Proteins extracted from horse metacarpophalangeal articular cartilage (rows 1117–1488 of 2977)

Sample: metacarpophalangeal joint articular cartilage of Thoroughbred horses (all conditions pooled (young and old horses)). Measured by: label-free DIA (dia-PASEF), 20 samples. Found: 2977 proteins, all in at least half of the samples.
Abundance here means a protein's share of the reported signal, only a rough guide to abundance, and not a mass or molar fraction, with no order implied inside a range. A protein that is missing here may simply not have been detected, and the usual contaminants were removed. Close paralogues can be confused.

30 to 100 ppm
gene	protein name
A0A3Q2I7C8	Calponin
A0A9L0R3Z9	ATP synthase-coupling factor 6, mitochondrial
A0A9L0RWE3	Copper transport protein ATOX1
ABI3BP	ABI family member 3 binding protein
ACTR1A	Alpha-centractin
ADAMTSL5	ADAMTS like 5
ADGRG2	Adhesion G protein-coupled receptor G2
ADPRS	ADP-ribosylserine hydrolase
AGA	Aspartylglucosaminidase
AGO1	Argonaute RISC component 1
AGO2	Protein argonaute-2
AIMP2	Aminoacyl tRNA synthase complex-interacting multifunctional protein 2
AIP	peptidylprolyl isomerase
ALYREF	Aly/REF export factor
AMPD2	AMP deaminase
ANGPTL7	Angiopoietin like 7
ANKH	ANKH inorganic pyrophosphate transport regulator
AOC2	Amine oxidase
AP1B1	AP complex subunit beta
AP2M1	AP-2 complex subunit mu
AP2S1	AP complex subunit sigma
API5	Apoptosis inhibitor 5
APPL1	Adaptor protein, phosphotyrosine interacting with PH domain and leucine zipper 1
ARL1	ADP-ribosylation factor-like protein 1
ARL2	ADP-ribosylation factor-like protein 2
ARL8B	ADP-ribosylation factor-like protein 8B
ARPC1A	Actin related protein 2/3 complex subunit 1A
ASL	Argininosuccinate lyase
ASRGL1	Isoaspartyl peptidase/L-asparaginase
ATP6V1D	V-type proton ATPase subunit D
ATP6V1G1	V-type proton ATPase subunit G
AZGP1	Alpha-2-glycoprotein 1, zinc-binding
B3GNT9	Hexosyltransferase
BLMH	Bleomycin hydrolase
BMP3	Bone morphogenetic protein 3
BMPER	BMP binding endothelial regulator
BTF3L4	Transcription factor BTF3
BUD31	Protein BUD31 homolog
C11orf98	Chromosome 11 open reading frame 98
C7	Complement C7
C8A	Complement C8 alpha chain
CA2	Carbonic anhydrase
CAMK2G	calcium/calmodulin-dependent protein kinase
CANX	Calnexin
CAPG	Capping actin protein, gelsolin like
CAPS	EF-hand domain-containing protein
CARHSP1	Calcium regulated heat stable protein 1
CBFB	Core-binding factor subunit beta
CD14	Monocyte differentiation antigen CD14
CDH13	Cadherin-13
CDIPT	CDP-diacylglycerol--inositol 3-phosphatidyltransferase
CENPV	Centromere protein V
CHID1	Chitinase domain-containing protein 1
CLINT1	Clathrin interactor 1
CLTB	Clathrin light chain
COL14A1	Collagen type XIV alpha 1 chain
COL4A2	Collagen type IV alpha 2 chain
COLGALT1	procollagen galactosyltransferase
COLGALT2	Collagen beta(1-O)galactosyltransferase 2
COPS2	COP9 signalosome complex subunit 2
COPS4	COP9 signalosome complex subunit 4
COPS8	COP9 signalosome complex subunit 8
CORO1B	Coronin
COX5A	Cytochrome c oxidase subunit 5A, mitochondrial
CPM	Carboxypeptidase M
CPNE3	Copine 3
CPQ	Carboxypeptidase Q
CPSF6	Cleavage and polyadenylation specificity factor subunit 6
CSGALNACT1	Hexosyltransferase
CSK	Tyrosine-protein kinase
CTPS2	CTP synthase
CTTN	Cortactin
CYB5R3	NADH-cytochrome b5 reductase
CYRIA	CYFIP-related Rac1 interactor A
DBNL	Drebrin like
DCTN2	Dynactin subunit 2
DCTN3	Dynactin subunit 3
DDX19A	RNA helicase
DEFA23	Paneth cell-specific alpha-defensin 20
DEFA8	Paneth cell-specific alpha-defensin 11
DNAJA2	DnaJ heat shock protein family (Hsp40) member A2
DRG2	Developmentally regulated GTP binding protein 2
DSP	Desmoplakin
ECHDC1	Ethylmalonyl-CoA decarboxylase
ECHDC2	Enoyl-CoA hydratase domain containing 2
ECHS1	Enoyl-CoA hydratase, mitochondrial
ECI1	Enoyl-CoA delta isomerase 1
EEFSEC	Eukaryotic elongation factor, selenocysteine-tRNA specific
EFEMP1	EGF containing fibulin extracellular matrix protein 1
EHD1	EH domain containing 1
EIF2A	Eukaryotic translation initiation factor 2A
EIF2S3B	protein-synthesizing GTPase
EIF3H	Eukaryotic translation initiation factor 3 subunit H
EIF3K	Eukaryotic translation initiation factor 3 subunit K
EIF4H	Eukaryotic translation initiation factor 4H
EIF5A	Eukaryotic translation initiation factor 5A-1
ELAVL1	ELAV-like protein
EPHX2	Epoxide hydrolase 2
ERP44	Endoplasmic reticulum protein 44
ETFA	Electron transfer flavoprotein subunit alpha
EXOSC3	Ribosomal RNA-processing protein 40
EXTL2	Exostosin like glycosyltransferase 2
F12	Coagulation factor XII
FAHD2A	Fumarylacetoacetate hydrolase domain containing 2A
FARP1	FERM, ARHGEF and pleckstrin domain-containing protein 1
FERMT2	FERM domain containing kindlin 2
FIS1	Mitochondrial fission 1 protein
FKBP10	peptidylprolyl isomerase
FKBP4	peptidylprolyl isomerase
FLNA	Filamin A
FRMD8	FERM domain-containing protein 8
FXR1	RNA-binding protein FXR1
G6PD	Glucose-6-phosphate 1-dehydrogenase
GAA	Lysosomal alpha-glucosidase
GALK2	Galactokinase 2
GALNS	N-acetylgalactosamine-6-sulfatase
GAR1	H/ACA ribonucleoprotein complex subunit
GARS1	Glycine--tRNA ligase
GAS6	Vitamin K-dependent protein S
GCA	Grancalcin
GET3	Guided entry of tail-anchored proteins factor 3, ATPase
GGH	folate gamma-glutamyl hydrolase
GLG1	Golgi apparatus protein 1
GLRX3	Glutaredoxin 3
GLT8D2	Glycosyltransferase 8 domain containing 2
GLYR1	Cytokine-like nuclear factor N-PAC
GMDS	GDP-mannose 4,6-dehydratase
GMPPA	Mannose-1-phosphate guanyltransferase alpha
GMPR2	GMP reductase
GNAI1	Guanine nucleotide-binding protein G(i) subunit alpha-1
GNAQ	Guanine nucleotide-binding protein G(q) subunit alpha
GORASP2	Golgi reassembly stacking protein 2
GPC1	Glypican-1
GPS1	G protein pathway suppressor 1
GSR	Glutathione reductase
GULP1	GULP PTB domain containing engulfment adaptor 1
GUSB	Beta-glucuronidase
GYG1	glycogenin glucosyltransferase
HAMP	Hepcidin antimicrobial peptide
HEXA	Beta-hexosaminidase
HIBADH	3-hydroxyisobutyrate dehydrogenase
HINT1	Adenosine 5'-monophosphoramidase HINT1
HIP1	Huntingtin interacting protein 1
HNRNPF	Heteroous nuclear ribonucleoprotein F
HNRNPH3	Heteroous nuclear ribonucleoprotein H3
HNRNPUL1	Heteroous nuclear ribonucleoprotein U like 1
HSPB6	Heat shock protein family B (small) member 6
IGFBP2	Insulin-like growth factor-binding protein 2
IHH	Hedgehog protein
IST1	IST1 homolog
ITGA5	Integrin subunit alpha 5
KYAT3	Kynurenine--oxoglutarate transaminase 3
LAMP2	Lysosomal associated membrane protein 2
LARP7	La-related protein 7
LARS1	leucine--tRNA ligase
LCP1	Lymphocyte cytosolic protein 1
LEMD2	LEM domain nuclear envelope protein 2
LGALS4	Galectin
LIN7C	Protein lin-7 homolog C
LNPEP	Leucyl and cystinyl aminopeptidase
LOC100050760	Cystatin domain-containing protein
LOC100052533	PrdX deacylase domain-containing protein 1
LOC100060997	NIPSNAP domain-containing protein
LOC100065392	S-methyl-5'-thioadenosine phosphorylase
LOC100066438	Enoyl reductase (ER) domain-containing protein
LOC100068317	Uncharacterized protein
LPP	LIM domain containing preferred translocation partner in lipoma
LRRC17	Leucine rich repeat containing 17
LRRC40	Leucine rich repeat containing 40
LSM2	U6 snRNA-associated Sm-like protein LSm2
LTA4H	Leukotriene A(4) hydrolase
LTBP3	Latent transforming growth factor beta binding protein 3
MAGOH	Mago homolog, exon junction complex subunit
MAP3K20	Mitogen-activated protein kinase kinase kinase 20
MARCO	Macrophage receptor with collagenous structure
MAT2A	S-adenosylmethionine synthase
MDP1	Magnesium dependent phosphatase 1
MESD	LRP chaperone MESD
MVB12A	Multivesicular body subunit 12A
MYH9	Myosin-9
NAGA	Alpha-galactosidase
NAGK	N-acetyl-D-glucosamine kinase
NCALD	Neurocalcin-delta
NDRG2	Protein NDRG2
NDUFAB1	Acyl carrier protein
NHLRC2	NHL repeat containing 2
NIBAN1	Niban apoptosis regulator 1
NNT	proton-translocating NAD(P)(+) transhydrogenase
NSF	Vesicle-fusing ATPase
NSFL1C	NSFL1 cofactor p47
NUDC	Nuclear migration protein nudC
NUDT2	Bis(5'-nucleosyl)-tetraphosphatase [asymmetrical]
NUDT9	Nudix hydrolase 9
NUMA1	Nuclear mitotic apparatus protein 1
P4HA1	Prolyl 4-hydroxylase subunit alpha-1
PACSIN3	Protein kinase C and casein kinase substrate in neurons 3
PCK2	phosphoenolpyruvate carboxykinase (GTP)
PDGFD	Platelet-derived growth factor D
PDHB	Pyruvate dehydrogenase E1 component subunit beta
PDLIM5	PDZ and LIM domain 5
PGFS	Aldo-keto reductase family 1 member C23-like protein
PGRMC1	Membrane-associated progesterone receptor component 1
PHGDH	D-3-phosphoglycerate dehydrogenase
PKP1	Plakophilin 1
PLD3	5'-3' exonuclease PLD3
PLTP	Phospholipid transfer protein
PODNL1	Podocan like 1
POFUT1	GDP-fucose protein O-fucosyltransferase 1
POSTN	Periostin
PPIH	Peptidyl-prolyl cis-trans isomerase
PPIL3	Peptidyl-prolyl cis-trans isomerase
PPP1CB	Serine/threonine-protein phosphatase
PPP3CB	Serine/threonine-protein phosphatase
PRDX3	Thioredoxin-dependent peroxide reductase, mitochondrial
PRKAA1	Acetyl-CoA carboxylase kinase
PRKCSH	Glucosidase 2 subunit beta
PRPF19	Pre-mRNA-processing factor 19
PRSS35	Inactive serine protease 35
PSMD1	26S proteasome non-ATPase regulatory subunit 1
PSMD8	26S proteasome non-ATPase regulatory subunit 8
PSPH	Phosphoserine phosphatase
PTMS	Parathymosin
PUF60	Poly(U)-binding-splicing factor PUF60
PUS7	Pseudouridine synthase 7
PXYLP1	2-phosphoxylose phosphatase 1
QARS1	glutamine--tRNA ligase
QNG1	Queuosine 5'-phosphate N-glycosylase/hydrolase
RAB12	RAB12, member RAS onco family
RAB13	Ras-related protein Rab-13
RAB18	Ras-related protein Rab-18
RAB1A	Ras-related protein Rab-1A
RAB21	Ras-related protein Rab-21
RAD23A	UV excision repair protein RAD23
RARRES2	Retinoic acid receptor responder protein 2
RBP4	Retinol-binding protein 4
REEP5	Receptor expression-enhancing protein
REM1	GTP-binding protein
RGS3	Regulator of G protein signaling 3
RHEB	Beta/gamma crystallin 'Greek key' domain-containing protein
RNH1	Ribonuclease/angiogenin inhibitor 1
RPA1	Replication protein A subunit
RPN2	Dolichyl-diphosphooligosaccharide--protein glycosyltransferase subunit 2
SARS1	serine--tRNA ligase
SCARB2	Scavenger receptor class B member 2
SCFD1	Sec1 family domain containing 1
SCRG1	Stimulator of chondrogenesis 1
SEC13	Protein SEC13 homolog
SEC24D	SEC24 homolog D, COPII coat complex component
SEPHS1	Selenide, water dikinase 1
SEPTIN8	Septin-8
SERPINA3	Serpin family A member 3
SERPINA5	Serpin family A member 5
SF3A3	Splicing factor 3a subunit 3
SF3B3	Splicing factor 3B subunit 3
SFRP1	Secreted frizzled-related protein 1
SH3KBP1	SH3 domain containing kinase binding protein 1
SLC14A1	Urea transporter 1
SLC16A3	Solute carrier family 16 member 3
SLC1A4	Amino acid transporter
SLC44A2	Choline transporter-like protein
SMAD3	Mothers against decapentaplegic homolog
SMC1A	Structural maintenance of chromosomes protein
SMOC1	SPARC related modular calcium binding 1
SMOC2	SPARC related modular calcium binding 2
SNRPA	U1 small nuclear ribonucleoprotein A
SNRPD1	Small nuclear ribonucleoprotein Sm D1
SNRPF	Sm protein F
SNX1	Sorting nexin 1
SNX18	Sorting nexin
SNX3	Sorting nexin-3
SNX9	Sorting nexin 9
SORBS2	Sorbin and SH3 domain containing 2
SORT1	Sortilin 1
SOX9	Transcription factor SOX-9
SPON2	Spondin 2
SRP14	Signal recognition particle 14 kDa protein
SRP19	Signal recognition particle 19 kDa protein
SRRT	Arsenite-resistance protein 2
SRSF6	Serine and arginine rich splicing factor 6
SRSF9	Serine and arginine rich splicing factor 9
SSRP1	FACT complex subunit SSRP1
STARD10	StAR related lipid transfer domain containing 10
STC2	Stanniocalcin-2
STX4	Syntaxin 4
STX7	Syntaxin-7
STXBP1	Syntaxin-binding protein 1
SYPL1	Synaptophysin like 1
TARS1	threonine--tRNA ligase
TBC1D15	TBC1 domain family member 15
TBCA	Tubulin-specific chaperone A
TBCB	Tubulin folding cofactor B
THBS2	Thrombospondin 2
THRAP3	Thyroid hormone receptor associated protein 3
TKFC	Triokinase/FMN cyclase
TM9SF3	Transmembrane 9 superfamily member
TMA7	Translation machinery-associated protein 7
TMED2	Transmembrane p24 trafficking protein 2
TMED7	Transmembrane p24 trafficking protein 7
TNS1	Tensin 1
TNS3	Tensin 3
TOM1	Target of myb1 membrane trafficking protein
TOR1AIP1	Torsin-1A-interacting protein 1
TP53RK	non-specific serine/threonine protein kinase
TRA2B	Transformer 2 beta homolog
TRAPPC3	Trafficking protein particle complex subunit
TRIM47	Tripartite motif containing 47
TWF1	Twinfilin-1
TXNDC12	Thioredoxin domain-containing protein 12
TXNDC5	protein disulfide-isomerase
U2AF1	U2 small nuclear RNA auxiliary factor 1
UBA2	SUMO-activating enzyme subunit 2
UBA6	E1 ubiquitin-activating enzyme
UBE2V2	Ubiquitin-conjugating enzyme E2 variant 2
UBFD1	Ubiquitin family domain containing 1
UBL4A	Ubiquitin-like protein 4A
UFL1	E3 UFM1-protein ligase 1
USP7	Ubiquitin carboxyl-terminal hydrolase 7
UTRN	Utrophin
VBP1	Prefoldin subunit 3
VPS29	Vacuolar protein sorting-associated protein 29
VTA1	Vesicle trafficking 1
WBP11	WW domain binding protein 11
YARS1	Tyrosine--tRNA ligase
ZC3HAV1L	Zinc finger CCCH-type containing, antiviral 1 like
ZNF207	Zinc finger protein 207

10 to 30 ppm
gene	protein
AARS1	Alanine--tRNA ligase
ACBD3	Acyl-CoA binding domain containing 3
ACIN1	Apoptotic chromatin condensation inducer 1
APMAP	Adipocyte plasma membrane-associated protein
APOC3	Apolipoprotein C-III
ARFRP1	ADP-ribosylation factor-related protein 1
BCAP31	B-cell receptor-associated protein
BPNT1	3'(2'),5'-bisphosphate nucleotidase 1
CASK	Calcium/calmodulin dependent serine protein kinase
CHMP1A	Charged multivesicular body protein 1a
COQ8B	Coenzyme Q8B
CRABP1	Cellular retinoic acid-binding protein 1
DCTN1	Dynactin subunit 1
DIS3	DIS3 homolog, exosome endoribonuclease and 3'-5' exoribonuclease
DLAT	Acetyltransferase component of pyruvate dehydrogenase complex
DNAJB4	DnaJ heat shock protein family (Hsp40) member B4
DNM1	dynamin GTPase
DPYD	Dihydropyrimidine dehydrogenase
DYNLL2	Dynein light chain
EIF3J	Eukaryotic translation initiation factor 3 subunit J
FAM185A	Family with sequence similarity 185 member A
GGT1	Glutathione hydrolase
HAGH	Hydroxyacylglutathione hydrolase, mitochondrial
HMGB3	High mobility group box 3
IDH3A	Isocitrate dehydrogenase
IL1RAP	Interleukin 1 receptor accessory protein
LAG3	Lymphocyte activating 3
LOC100057176	Sushi domain-containing protein
LOC111767503	Tumor protein D52
LOXL2	Lysyl oxidase homolog
NCKAP1	Nck-associated protein 1
PRKAR1A	cAMP-dependent protein kinase type I-alpha regulatory subunit
PRMT1	type I protein arginine methyltransferase
PTRHD1	peptidyl-tRNA hydrolase
REXO2	RNA exonuclease 2
SHMT2	Serine hydroxymethyltransferase
SLC3A2	Solute carrier family 3 member 2
SSB	Small RNA binding exonuclease protection factor La
STXBP6	Syntaxin binding protein 6
SULF1	Extracellular sulfatase
SYNCRIP	Synaptotagmin binding cytoplasmic RNA interacting protein
THUMPD1	THUMP domain containing 1
TSG101	Tumor susceptibility 101
UBE2K	Ubiquitin conjugating enzyme E2 K
VASP	Vasodilator stimulated phosphoprotein
YKT6	YKT6 v-SNARE homolog
ZFPL1	Zinc finger protein-like 1